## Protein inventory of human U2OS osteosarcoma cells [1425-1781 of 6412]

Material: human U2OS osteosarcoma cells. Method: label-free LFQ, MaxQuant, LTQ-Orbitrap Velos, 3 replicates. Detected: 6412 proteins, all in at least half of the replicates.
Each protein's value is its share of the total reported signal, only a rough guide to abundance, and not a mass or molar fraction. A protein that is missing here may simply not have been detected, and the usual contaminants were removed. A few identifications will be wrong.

Symbol,Accession,Description,Abundance (%),Seen in
DNAJC3,Q13217,DnaJ homolog subfamily C member 3,0.016,3/3
MRC2,Q9UBG0,C-type mannose receptor 2,0.016,3/3
ARID1A,O14497,AT-rich interactive domain-containing protein 1A,0.016,3/3
PPP4R1,Q8TF05,Serine/threonine-protein phosphatase 4 regulatory subunit 1,0.016,3/3
SEC22B,O75396,Vesicle-trafficking protein SEC22b,0.016,3/3
CSNK2B,P67870,Casein kinase II subunit beta,0.016,3/3
PFKL,P17858,"ATP-dependent 6-phosphofructokinase, liver type",0.016,3/3
NRAS,P01111,GTPase NRas,0.016,3/3
DUT,P33316,"Deoxyuridine 5'-triphosphate nucleotidohydrolase, mitochondrial",0.016,3/3
HSBP1,O75506,Heat shock factor-binding protein 1,0.016,3/3
IMPDH1,P20839,Inosine-5'-monophosphate dehydrogenase 1,0.016,3/3
GLG1,Q92896,Golgi apparatus protein 1,0.016,3/3
DIAPH1,O60610,Protein diaphanous homolog 1,0.016,3/3
APPL1,Q9UKG1,DCC-interacting protein 13-alpha,0.016,3/3
RAP2B,P61225,Ras-related protein Rap-2b,0.016,3/3
GNL3,Q9BVP2,Guanine nucleotide-binding protein-like 3,0.016,3/3
SNX8,Q9Y5X2,Sorting nexin-8,0.016,3/3
CSTF1,Q05048,Cleavage stimulation factor subunit 1,0.016,3/3
NFKB1,P19838,Nuclear factor NF-kappa-B p105 subunit,0.016,3/3
PSMB6,P28072,Proteasome subunit beta type-6,0.016,3/3
ENY2,Q9NPA8,Transcription and mRNA export factor ENY2,0.016,3/3
ATP6V1B2,P21281,"V-type proton ATPase subunit B, brain isoform",0.016,3/3
MRPS35,P82673,Small ribosomal subunit protein mS35,0.016,3/3
AAMP,Q13685,Angio-associated migratory cell protein,0.016,3/3
EIF2B2,P49770,Translation initiation factor eIF2B subunit beta,0.016,3/3
KIF2C,Q99661,Kinesin-like protein KIF2C,0.016,3/3
EEA1,Q15075,Early endosome antigen 1,0.016,3/3
MAPRE2,Q15555,Microtubule-associated protein RP/EB family member 2,0.016,3/3
CCNB1,P14635,G2/mitotic-specific cyclin-B1,0.016,3/3
UTP6,Q9NYH9,U3 small nucleolar RNA-associated protein 6 homolog,0.016,3/3
ARVCF,O00192,Splicing regulator ARVCF,0.016,3/3
ZYX,Q15942,Zyxin,0.016,3/3
CDC37,Q16543,Hsp90 co-chaperone Cdc37,0.015,3/3
ATP2B4,P23634,Plasma membrane calcium-transporting ATPase 4,0.015,3/3
ATP6V0D1,P61421,V-type proton ATPase subunit d 1,0.015,3/3
ASH2L,Q9UBL3,Set1/Ash2 histone methyltransferase complex subunit ASH2,0.015,3/3
GNG12,Q9UBI6,Guanine nucleotide-binding protein G(I)/G(S)/G(O) subunit gamma-12,0.015,3/3
MRPS10,P82664,Small ribosomal subunit protein uS10m,0.015,3/3
RPA3,P35244,Replication protein A 14 kDa subunit,0.015,3/3
CUL5,Q93034,Cullin-5,0.015,3/3
SLC12A4,Q9UP95,Solute carrier family 12 member 4,0.015,3/3
YARS2,Q9Y2Z4,"Tyrosine--tRNA ligase, mitochondrial",0.015,3/3
SH3GLB1,Q9Y371,Endophilin-B1,0.015,3/3
PUM2,Q8TB72,Pumilio homolog 2,0.015,3/3
ZW10,O43264,Centromere/kinetochore protein zw10 homolog,0.015,3/3
NT5C,Q8TCD5,"5'(3')-deoxyribonucleotidase, cytosolic type",0.015,3/3
PEX5,P50542,Peroxisomal targeting signal 1 receptor,0.015,3/3
RPL36A,P83881,Large ribosomal subunit protein eL42,0.015,3/3
UTP3,Q9NQZ2,Something about silencing protein 10,0.015,3/3
CADM4,Q8NFZ8,Cell adhesion molecule 4,0.015,3/3
TRIP10,Q15642,Cdc42-interacting protein 4,0.015,3/3
TNPO3,Q9Y5L0,Transportin-3,0.015,3/3
SACM1L,Q9NTJ5,Phosphatidylinositol-3-phosphatase SAC1,0.015,3/3
NEDD4,P46934,E3 ubiquitin-protein ligase NEDD4,0.015,3/3
GIPC1,O14908,PDZ domain-containing protein GIPC1,0.015,3/3
CPA4,Q9UI42,Carboxypeptidase A4,0.015,3/3
RNPS1,Q15287,RNA-binding protein with serine-rich domain 1,0.015,3/3
MMUT,P22033,"Methylmalonyl-CoA mutase, mitochondrial",0.015,3/3
SON,P18583,Protein SON,0.015,3/3
DNAJB11,Q9UBS4,DnaJ homolog subfamily B member 11,0.015,3/3
IVNS1ABP,Q9Y6Y0,Influenza virus NS1A-binding protein,0.015,3/3
ANXA7,P20073,Annexin A7,0.015,3/3
MOGS,Q13724,Mannosyl-oligosaccharide glucosidase,0.015,3/3
DNPEP,Q9ULA0,Aspartyl aminopeptidase,0.015,3/3
CHML,P26374,Rab proteins geranylgeranyltransferase component A 2,0.015,3/3
TGM2,P21980,Protein-glutamine gamma-glutamyltransferase 2,0.015,3/3
SLC38A2,Q96QD8,Sodium-coupled neutral amino acid symporter 2,0.015,3/3
NUCB1,Q02818,Nucleobindin-1,0.015,3/3
RPS26/RPS26P11,P62854,Small ribosomal subunit protein eS26,0.015,3/3
BAX,Q07812,Apoptosis regulator BAX,0.015,3/3
PSIP1,O75475,PC4 and SFRS1-interacting protein,0.015,3/3
FKBP2,P26885,Peptidyl-prolyl cis-trans isomerase FKBP2,0.015,3/3
ARHGEF2,Q92974,Rho guanine nucleotide exchange factor 2,0.015,3/3
RMDN1,Q96DB5,Regulator of microtubule dynamics protein 1,0.015,3/3
NT5DC1,Q5TFE4,5'-nucleotidase domain-containing protein 1,0.015,3/3
SART3,Q15020,"Spliceosome associated factor 3, U4/U6 recycling protein",0.015,3/3
DHFR,P00374,Dihydrofolate reductase,0.015,3/3
PCID2,Q5JVF3,PCI domain-containing protein 2,0.015,3/3
VBP1,P61758,Prefoldin subunit 3,0.015,3/3
TOM1,O60784,Target of Myb1 membrane trafficking protein,0.015,3/3
SYNPO,Q8N3V7,Synaptopodin,0.015,3/3
PHLDB1,Q86UU1,Pleckstrin homology-like domain family B member 1,0.015,3/3
CDV3,Q9UKY7,Protein CDV3 homolog,0.015,3/3
NECTIN2,Q92692,Nectin-2,0.015,3/3
DAP3,P51398,Small ribosomal subunit protein mS29,0.015,3/3
SDHA,P31040,"Succinate dehydrogenase [ubiquinone] flavoprotein subunit, mitochondrial",0.015,3/3
BPNT1,O95861,"3'(2'),5'-bisphosphate nucleotidase 1",0.015,3/3
RPRD1B,Q9NQG5,Regulation of nuclear pre-mRNA domain-containing protein 1B,0.015,3/3
CWC27,Q6UX04,Spliceosome-associated protein CWC27 homolog,0.015,3/3
PPM1B,O75688,Protein phosphatase 1B,0.015,3/3
RPL10/RPL10L,P27635,Large ribosomal subunit protein uL16,0.015,3/3
PICALM,Q13492,Phosphatidylinositol-binding clathrin assembly protein,0.015,3/3
NOL10,Q9BSC4,Nucleolar protein 10,0.015,3/3
MAPK8,P45983,Mitogen-activated protein kinase 8,0.015,3/3
NDUFS2,O75306,"NADH dehydrogenase [ubiquinone] iron-sulfur protein 2, mitochondrial",0.015,3/3
THOC2,Q8NI27,THO complex subunit 2,0.015,3/3
TUFT1,Q9NNX1,Tuftelin,0.015,3/3
PLCG1,P19174,"1-phosphatidylinositol 4,5-bisphosphate phosphodiesterase gamma-1",0.015,3/3
PFDN6,O15212,Prefoldin subunit 6,0.015,3/3
HACD3,Q9P035,Very-long-chain (3R)-3-hydroxyacyl-CoA dehydratase 3,0.015,3/3
HMMR,O75330,Hyaluronan mediated motility receptor,0.015,3/3
SLC25A13,Q9UJS0,"Electrogenic aspartate/glutamate antiporter SLC25A13, mitochondrial",0.015,3/3
ANO10,Q9NW15,Anoctamin-10,0.015,3/3
LAS1L,Q9Y4W2,Ribosomal biogenesis protein LAS1L,0.015,3/3
AP2A1,O95782,AP-2 complex subunit alpha-1,0.015,3/3
MYCBP,Q99417,c-Myc-binding protein,0.015,3/3
TXNDC12,O95881,Thioredoxin domain-containing protein 12,0.015,3/3
MOB4,Q9Y3A3,MOB-like protein phocein,0.015,3/3
FAM50A,Q14320,Protein FAM50A,0.015,3/3
SEC16A,O15027,Protein transport protein Sec16A,0.015,3/3
PGM3,O95394,Phosphoacetylglucosamine mutase,0.015,3/3
MPRIP,Q6WCQ1,Myosin phosphatase Rho-interacting protein,0.015,3/3
AKAP8L,Q9ULX6,A-kinase anchor protein 8-like,0.015,3/3
MMS19,Q96T76,MMS19 nucleotide excision repair protein homolog,0.015,3/3
VRK2,Q86Y07,Serine/threonine-protein kinase VRK2,0.015,3/3
VPS16,Q9H269,Vacuolar protein sorting-associated protein 16 homolog,0.015,3/3
BRK1,Q8WUW1,Protein BRICK1,0.015,3/3
FBXO22,Q8NEZ5,F-box only protein 22,0.015,3/3
SRPK1,Q96SB4,SRSF protein kinase 1,0.014,3/3
RNPEP,A6NKB8,Putative uncharacterized protein RNPEP,0.014,3/3
FKBP10,Q96AY3,Peptidyl-prolyl cis-trans isomerase FKBP10,0.014,3/3
GLB1,P16278,Beta-galactosidase,0.014,3/3
SULT1A1,P50225,Sulfotransferase 1A1,0.014,3/3
ILKAP,Q9H0C8,Integrin-linked kinase-associated serine/threonine phosphatase 2C,0.014,3/3
PWP2,Q15269,Periodic tryptophan protein 2 homolog,0.014,3/3
FSTL1,Q12841,Follistatin-related protein 1,0.014,3/3
RAB21,Q9UL25,Ras-related protein Rab-21,0.014,3/3
CGGBP1,Q9UFW8,CGG triplet repeat-binding protein 1,0.014,3/3
ADA,P00813,Adenosine deaminase,0.014,3/3
FANCI,Q9NVI1,Fanconi anemia group I protein,0.014,3/3
RPA2,P15927,Replication protein A 32 kDa subunit,0.014,3/3
GCLM,P48507,Glutamate--cysteine ligase regulatory subunit,0.014,3/3
FLOT1,O75955,Flotillin-1,0.014,3/3
TJAP1,Q5JTD0,Tight junction-associated protein 1,0.014,3/3
SUMF2,Q8NBJ7,Inactive C-alpha-formylglycine-generating enzyme 2,0.014,3/3
CD44,P16070,CD44 antigen,0.014,3/3
MEPCE,Q7L2J0,7SK snRNA methylphosphate capping enzyme,0.014,3/3
UBE3C,Q15386,Ubiquitin-protein ligase E3C,0.014,3/3
TSR1,Q2NL82,Pre-rRNA-processing protein TSR1 homolog,0.014,3/3
RIMOC1,A6NDU8,RAB7A-interacting MON1-CCZ1 complex subunit 1,0.014,3/3
PPP1R9A,Q9ULJ8,Neurabin-1,0.014,3/3
FOXK1,P85037,Forkhead box protein K1,0.014,3/3
SHMT1,P34896,"Serine hydroxymethyltransferase, cytosolic",0.014,3/3
CIAO1,O76071,Probable cytosolic iron-sulfur protein assembly protein CIAO1,0.014,3/3
G3BP2,Q9UN86,Ras GTPase-activating protein-binding protein 2,0.014,3/3
NXF1,Q9UBU9,Nuclear RNA export factor 1,0.014,3/3
FKBP5,Q13451,Peptidyl-prolyl cis-trans isomerase FKBP5,0.014,3/3
NIP7,Q9Y221,60S ribosome subunit biogenesis protein NIP7 homolog,0.014,3/3
PDS5A,Q29RF7,Sister chromatid cohesion protein PDS5 homolog A,0.014,3/3
MCFD2,Q8NI22,Multiple coagulation factor deficiency protein 2,0.014,3/3
ZNF638,Q14966,Zinc finger protein 638,0.014,3/3
DYNC1LI1,Q9Y6G9,Cytoplasmic dynein 1 light intermediate chain 1,0.014,3/3
SAMHD1,Q9Y3Z3,Deoxynucleoside triphosphate triphosphohydrolase SAMHD1,0.014,3/3
PRPF40A,O75400,Pre-mRNA-processing factor 40 homolog A,0.014,3/3
RABGAP1,Q9Y3P9,Rab GTPase-activating protein 1,0.014,3/3
MRPS22,P82650,Small ribosomal subunit protein mS22,0.014,3/3
SLC7A5,Q01650,Large neutral amino acids transporter small subunit 1,0.014,3/3
DDX27,Q96GQ7,Probable ATP-dependent RNA helicase DDX27,0.014,3/3
DYNLL1,P63167,"Dynein light chain 1, cytoplasmic",0.014,3/3
BIRC6,Q9NR09,Dual E2 ubiquitin-conjugating enzyme/E3 ubiquitin-protein ligase BIRC6,0.014,3/3
GCC2,Q8IWJ2,GRIP and coiled-coil domain-containing protein 2,0.014,3/3
NGDN,Q8NEJ9,Neuroguidin,0.014,3/3
ACOT1,Q86TX2,Acyl-coenzyme A thioesterase 1,0.014,3/3
EIF2B4,Q9UI10,Translation initiation factor eIF2B subunit delta,0.014,3/3
CTBP1,Q13363,C-terminal-binding protein 1,0.014,3/3
MTMR3,Q13615,"Phosphatidylinositol-3,5-bisphosphate 3-phosphatase MTMR3",0.014,2/3
TP53BP1,Q12888,TP53-binding protein 1,0.014,3/3
RING1,Q06587,E3 ubiquitin-protein ligase RING1,0.014,3/3
TTC4,O95801,Tetratricopeptide repeat protein 4,0.014,3/3
RPS24,P62847,Small ribosomal subunit protein eS24,0.014,3/3
FASTKD2,Q9NYY8,"FAST kinase domain-containing protein 2, mitochondrial",0.014,3/3
SOAT1,P35610,Sterol O-acyltransferase 1,0.014,3/3
PDLIM5,Q96HC4,PDZ and LIM domain protein 5,0.014,3/3
DLG1,Q12959,Disks large homolog 1,0.014,3/3
RCL1,Q9Y2P8,RNA 3'-terminal phosphate cyclase-like protein,0.014,3/3
HEXA,P06865,Beta-hexosaminidase subunit alpha,0.014,3/3
PLOD1,Q02809,"Procollagen-lysine,2-oxoglutarate 5-dioxygenase 1",0.014,3/3
URB1,O60287,Nucleolar pre-ribosomal-associated protein 1,0.014,3/3
HEXIM1,O94992,Protein HEXIM1,0.014,3/3
DNM1,Q05193,Dynamin-1,0.014,3/3
SPAG5,Q96R06,Sperm-associated antigen 5,0.014,3/3
NLE1,Q9NVX2,Notchless protein homolog 1,0.014,3/3
TACC3,Q9Y6A5,Transforming acidic coiled-coil-containing protein 3,0.014,3/3
MYOF,Q9NZM1,Myoferlin,0.014,3/3
TMED10,P49755,Transmembrane emp24 domain-containing protein 10,0.014,3/3
REEP4,Q9H6H4,Receptor expression-enhancing protein 4,0.014,3/3
USP24,Q9UPU5,Ubiquitin carboxyl-terminal hydrolase 24,0.014,3/3
SRSF11,Q05519,Serine/arginine-rich splicing factor 11,0.014,3/3
NSDHL,Q15738,"Sterol-4-alpha-carboxylate 3-dehydrogenase, decarboxylating",0.014,3/3
TWF1,Q12792,Twinfilin-1,0.014,3/3
TCP11L1,Q9NUJ3,T-complex protein 11-like protein 1,0.014,3/3
PPAT,Q06203,Amidophosphoribosyltransferase,0.014,3/3
TRRAP,Q9Y4A5,Transformation/transcription domain-associated protein,0.014,3/3
OGA,O60502,Protein O-GlcNAcase,0.014,3/3
UFL1,O94874,E3 UFM1-protein ligase 1,0.014,3/3
MRPL39,Q9NYK5,Large ribosomal subunit protein mL39,0.014,3/3
UFD1,Q92890,Ubiquitin recognition factor in ER-associated degradation protein 1,0.014,3/3
MRPL40,Q9NQ50,Large ribosomal subunit protein mL40,0.014,3/3
H1-1,Q02539,Histone H1.1,0.014,3/3
XAB2,Q9HCS7,Pre-mRNA-splicing factor SYF1,0.014,3/3
SLC7A2,P52569,Cationic amino acid transporter 2,0.014,3/3
NASP,P49321,Nuclear autoantigenic sperm protein,0.014,3/3
NELFE,P18615,Negative elongation factor E,0.014,3/3
FN1,P02751,Fibronectin,0.014,3/3
YBX1,P67809,Y-box-binding protein 1,0.014,3/3
ARHGEF17,Q96PE2,Rho guanine nucleotide exchange factor 17,0.014,3/3
DNAJB6,O75190,DnaJ homolog subfamily B member 6,0.014,3/3
ATP6V1G1,O75348,V-type proton ATPase subunit G 1,0.013,3/3
STRN,O43815,Striatin,0.013,3/3
RSL1D1,O76021,Ribosomal L1 domain-containing protein 1,0.013,3/3
WNK1,Q9H4A3,Serine/threonine-protein kinase WNK1,0.013,3/3
RHOG,P84095,Rho-related GTP-binding protein RhoG,0.013,3/3
CDC42,P60953,Cell division control protein 42 homolog,0.013,3/3
ATP5MG,O75964,"ATP synthase F(0) complex subunit g, mitochondrial",0.013,3/3
NCSTN,Q92542,Nicastrin,0.013,3/3
MAN2A1,Q16706,Alpha-mannosidase 2,0.013,3/3
SURF4,O15260,Surfeit locus protein 4,0.013,3/3
BYSL,Q13895,Bystin,0.013,3/3
UBE2S,Q16763,Ubiquitin-conjugating enzyme E2 S,0.013,3/3
CHAC2,Q8WUX2,Glutathione-specific gamma-glutamylcyclotransferase 2,0.013,3/3
PSMD4,P55036,26S proteasome non-ATPase regulatory subunit 4,0.013,3/3
PFKP,Q01813,"ATP-dependent 6-phosphofructokinase, platelet type",0.013,3/3
PDCD5,O14737,Programmed cell death protein 5,0.013,3/3
PIK3C2A,O00443,Phosphatidylinositol 4-phosphate 3-kinase C2 domain-containing subunit alpha,0.013,3/3
AGL,P35573,Glycogen debranching enzyme,0.013,3/3
SNRPA1,P09661,U2 small nuclear ribonucleoprotein A',0.013,3/3
PDAP1,Q13442,28 kDa heat- and acid-stable phosphoprotein,0.013,3/3
IMPA1,P29218,Inositol monophosphatase 1,0.013,3/3
RFC1,P35251,Replication factor C subunit 1,0.013,3/3
ENO2,P09104,Gamma-enolase,0.013,3/3
PSMA2,P25787,Proteasome subunit alpha type-2,0.013,3/3
GSTK1,Q9Y2Q3,Glutathione S-transferase kappa 1,0.013,3/3
EFL1,Q7Z2Z2,Elongation factor-like GTPase 1,0.013,3/3
CTSZ,Q9UBR2,Cathepsin Z,0.013,3/3
ASCC3,Q8N3C0,Activating signal cointegrator 1 complex subunit 3,0.013,3/3
RBM19,Q9Y4C8,Probable RNA-binding protein 19,0.013,3/3
HSDL2,Q6YN16,Hydroxysteroid dehydrogenase-like protein 2,0.013,3/3
CSRP2,Q16527,Cysteine and glycine-rich protein 2,0.013,3/3
NUP160,Q12769,Nuclear pore complex protein Nup160,0.013,3/3
UBE2Z,Q9H832,Ubiquitin-conjugating enzyme E2 Z,0.013,3/3
ACP1,P24666,Low molecular weight phosphotyrosine protein phosphatase,0.013,3/3
MGST3,O14880,"Glutathione S-transferase 3, mitochondrial",0.013,3/3
GNAI1,P63096,Guanine nucleotide-binding protein G(i) subunit alpha-1,0.013,2/3
CENPF,P49454,Centromere protein F,0.013,3/3
PRPF31,Q8WWY3,U4/U6 small nuclear ribonucleoprotein Prp31,0.013,3/3
MRPL37,Q9BZE1,Large ribosomal subunit protein mL37,0.013,3/3
PTPA,Q15257,Serine/threonine-protein phosphatase 2A activator,0.013,3/3
DOCK4,Q8N1I0,Dedicator of cytokinesis protein 4,0.013,3/3
LRRFIP1,Q32MZ4,Leucine-rich repeat flightless-interacting protein 1,0.013,3/3
LIG3,P49916,DNA ligase 3,0.013,3/3
PSMF1,Q92530,Proteasome inhibitor PI31 subunit,0.013,3/3
MPHOSPH10,O00566,U3 small nucleolar ribonucleoprotein protein MPP10,0.013,3/3
PRPS1,P60891,Ribose-phosphate pyrophosphokinase 1,0.013,3/3
VPS4B,O75351,Vacuolar protein sorting-associated protein 4B,0.013,3/3
GTF2I,P78347,General transcription factor II-I,0.013,3/3
ISOC1,Q96CN7,Isochorismatase domain-containing protein 1,0.013,3/3
ENAH,Q8N8S7,Protein enabled homolog,0.013,3/3
COLGALT1,Q8NBJ5,Procollagen galactosyltransferase 1,0.013,3/3
KIF4A,O95239,Chromosome-associated kinesin KIF4A,0.013,3/3
DNASE2,O00115,Deoxyribonuclease-2-alpha,0.013,3/3
POGZ,Q7Z3K3,Pogo transposable element with ZNF domain,0.013,3/3
PHLDB2,Q86SQ0,Pleckstrin homology-like domain family B member 2,0.013,3/3
CSTB,P04080,Cystatin-B,0.013,3/3
DAZAP1,Q96EP5,DAZ-associated protein 1,0.013,3/3
SAMM50,Q9Y512,Sorting and assembly machinery component 50 homolog,0.013,3/3
UTP4,Q969X6,U3 small nucleolar RNA-associated protein 4 homolog,0.013,3/3
CUL4A,Q13619,Cullin-4A,0.013,3/3
TRAPPC3,O43617,Trafficking protein particle complex subunit 3,0.013,3/3
POLR1F,Q3B726,DNA-directed RNA polymerase I subunit RPA43,0.013,3/3
MRPL38,Q96DV4,Large ribosomal subunit protein mL38,0.013,3/3
SLC7A1,P30825,High affinity cationic amino acid transporter 1,0.013,3/3
NUP37,Q8NFH4,Nucleoporin Nup37,0.013,3/3
RAP1GDS1,P52306,Rap1 GTPase-GDP dissociation stimulator 1,0.013,3/3
DPM1,O60762,Dolichol-phosphate mannosyltransferase subunit 1,0.013,3/3
UBE2O,Q9C0C9,(E3-independent) E2 ubiquitin-conjugating enzyme,0.013,3/3
ERAP1,Q9NZ08,Endoplasmic reticulum aminopeptidase 1,0.013,3/3
CPS1,P31327,"Carbamoyl-phosphate synthase [ammonia], mitochondrial",0.013,3/3
MT2A,P02795,Metallothionein-2,0.013,3/3
CHCHD3,Q9NX63,MICOS complex subunit MIC19,0.013,3/3
PTRHD1,Q6GMV3,Putative peptidyl-tRNA hydrolase PTRHD1,0.013,3/3
NECAP1,Q8NC96,Adaptin ear-binding coat-associated protein 1,0.013,3/3
AP1S1,P61966,AP-1 complex subunit sigma-1A,0.013,3/3
SDF4,Q9BRK5,45 kDa calcium-binding protein,0.013,3/3
SCFD1,Q8WVM8,Sec1 family domain-containing protein 1,0.013,3/3
SLC25A21,Q9BQT8,Mitochondrial 2-oxodicarboxylate carrier,0.013,2/3
UNC13D,Q70J99,Protein unc-13 homolog D,0.013,3/3
CUL3,Q13618,Cullin-3,0.013,3/3
CRIP2,P52943,Cysteine-rich protein 2,0.013,3/3
RPS6,P62753,Small ribosomal subunit protein eS6,0.013,3/3
NEMP1,O14524,Nuclear envelope integral membrane protein 1,0.013,3/3
GRWD1,Q9BQ67,Glutamate-rich WD repeat-containing protein 1,0.013,3/3
THOC3,Q96J01,THO complex subunit 3,0.013,3/3
PPP1R13L,Q8WUF5,RelA-associated inhibitor,0.013,3/3
NMT1,P30419,Glycylpeptide N-tetradecanoyltransferase 1,0.013,3/3
PRPF3,O43395,U4/U6 small nuclear ribonucleoprotein Prp3,0.013,3/3
DHX36,Q9H2U1,ATP-dependent DNA/RNA helicase DHX36,0.013,3/3
TNKS1BP1,Q9C0C2,182 kDa tankyrase-1-binding protein,0.013,3/3
CAVIN1,Q6NZI2,Caveolae-associated protein 1,0.013,3/3
PDHB,P11177,"Pyruvate dehydrogenase E1 component subunit beta, mitochondrial",0.013,3/3
LSM8,O95777,U6 snRNA-associated Sm-like protein LSm8,0.013,3/3
PPIL1,Q9Y3C6,Peptidyl-prolyl cis-trans isomerase-like 1,0.013,3/3
PRPF4,O43172,U4/U6 small nuclear ribonucleoprotein Prp4,0.013,3/3
NAPA,P54920,Alpha-soluble NSF attachment protein,0.013,3/3
PDCL3,Q9H2J4,Phosducin-like protein 3,0.013,3/3
TPT1,P13693,Translationally-controlled tumor protein,0.013,3/3
PPP2R1B,P30154,Serine/threonine-protein phosphatase 2A 65 kDa regulatory subunit A beta isoform,0.013,3/3
TTC27,Q6P3X3,Tetratricopeptide repeat protein 27,0.013,3/3
GALNS,P34059,N-acetylgalactosamine-6-sulfatase,0.012,3/3
VPS4A,Q9UN37,Vacuolar protein sorting-associated protein 4A,0.012,3/3
PRKACA,P17612,cAMP-dependent protein kinase catalytic subunit alpha,0.012,3/3
CEP97,Q8IW35,Centrosomal protein of 97 kDa,0.012,3/3
PRPSAP1,Q14558,Phosphoribosyl pyrophosphate synthase-associated protein 1,0.012,3/3
CAP2,P40123,Adenylyl cyclase-associated protein 2,0.012,3/3
RIF1,Q5UIP0,Telomere-associated protein RIF1,0.012,3/3
OSBPL3,Q9H4L5,Oxysterol-binding protein-related protein 3,0.012,3/3
GUSB,P08236,Beta-glucuronidase,0.012,3/3
FNDC3A,Q9Y2H6,Fibronectin type-III domain-containing protein 3A,0.012,3/3
MSRA,Q9UJ68,Mitochondrial peptide methionine sulfoxide reductase,0.012,3/3
DHX57,Q6P158,Putative ATP-dependent RNA helicase DHX57,0.012,3/3
MAPKAPK2,P49137,MAP kinase-activated protein kinase 2,0.012,3/3
DUSP3,P51452,Dual specificity protein phosphatase 3,0.012,3/3
CDC23,Q9UJX2,Cell division cycle protein 23 homolog,0.012,3/3
PPIF,P30405,"Peptidyl-prolyl cis-trans isomerase F, mitochondrial",0.012,3/3
PSMD7,P51665,26S proteasome non-ATPase regulatory subunit 7,0.012,3/3
AIP,O00170,AH receptor-interacting protein,0.012,3/3
GBF1,Q92538,Golgi-specific brefeldin A-resistance guanine nucleotide exchange factor 1,0.012,3/3
MLEC,Q14165,Malectin,0.012,3/3
TUBB6,Q9BUF5,Tubulin beta-6 chain,0.012,3/3
MBOAT7,Q96N66,Membrane-bound acylglycerophosphatidylinositol O-acyltransferase MBOAT7,0.012,3/3
CLTB,P09497,Clathrin light chain B,0.012,3/3
SERPINB6,P35237,Serpin B6,0.012,3/3
ATRIP,Q8WXE1,ATR-interacting protein,0.012,2/3
PTGR1,Q14914,Prostaglandin reductase 1,0.012,3/3
HMGB3,O15347,High mobility group protein B3,0.012,3/3
DPYSL5,Q9BPU6,Dihydropyrimidinase-related protein 5,0.012,3/3
ASPH,Q12797,Aspartyl/asparaginyl beta-hydroxylase,0.012,3/3
NOMO2,Q5JPE7,BOS complex subunit NOMO2,0.012,3/3
COMMD9,Q9P000,COMM domain-containing protein 9,0.012,3/3
NUDT9,Q9BW91,"ADP-ribose pyrophosphatase, mitochondrial",0.012,3/3
ARIH2,O95376,E3 ubiquitin-protein ligase ARIH2,0.012,3/3
EIF1AY,O14602,"Eukaryotic translation initiation factor 1A, Y-chromosomal",0.012,3/3
PPP1CB,P62140,Serine/threonine-protein phosphatase PP1-beta catalytic subunit,0.012,3/3
UBA5,Q9GZZ9,Ubiquitin-like modifier-activating enzyme 5,0.012,3/3
POP1,Q99575,Ribonucleases P/MRP protein subunit POP1,0.012,3/3
EIF2D,P41214,Eukaryotic translation initiation factor 2D,0.012,3/3
RPP30,P78346,Ribonuclease P protein subunit p30,0.012,3/3
KNTC1,P50748,Kinetochore-associated protein 1,0.012,3/3
CAT,P04040,Catalase,0.012,3/3
XPOT,O43592,Exportin-T,0.012,3/3
EXOC4,Q96A65,Exocyst complex component 4,0.012,3/3
ZNF185,O15231,Zinc finger protein 185,0.012,3/3
CCNH,P51946,Cyclin-H,0.012,3/3
DNAJB4,Q9UDY4,DnaJ homolog subfamily B member 4,0.012,3/3
SH3GL1,Q99961,Endophilin-A2,0.012,3/3
OGT,O15294,UDP-N-acetylglucosamine--peptide N-acetylglucosaminyltransferase 110 kDa subunit,0.012,3/3
MRPS27,Q92552,Small ribosomal subunit protein mS27,0.012,3/3
LRWD1,Q9UFC0,Leucine-rich repeat and WD repeat-containing protein 1,0.012,3/3